# PHIKZ111 (Q8SD51), Pseudomonas phage phiKZ

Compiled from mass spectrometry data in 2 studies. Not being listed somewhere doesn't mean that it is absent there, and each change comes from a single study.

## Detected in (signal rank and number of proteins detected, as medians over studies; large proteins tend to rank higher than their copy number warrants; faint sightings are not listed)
- cultured cells (Pseudomonas aeruginosa with Pseudomonas phage phiKZ) | no. 1700 of 3000 (2 studies, 1500 to 1800)

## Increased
- Pseudomonas aeruginosa cells grown in culture; phiKZ infection (5 min) vs uninfected, without Juk: 4.5-fold (n=3)

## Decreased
- Pseudomonas aeruginosa cells grown in culture; Juk-expressing vs Juk-lacking cells, both infected with phiKZ for 5 min: 3-fold (n=3)